# APZ42_014983 Putative MACRO domain-containing protein 2 in Daphnia magna

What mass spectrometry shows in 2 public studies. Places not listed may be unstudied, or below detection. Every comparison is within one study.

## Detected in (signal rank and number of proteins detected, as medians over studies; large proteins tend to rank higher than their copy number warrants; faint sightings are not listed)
  gut	rank 1600 of 5000 (1 study)
  whole body	rank 2100 of 4400 (1 study)
  whole organism	rank 1600 of 2300 (1 study)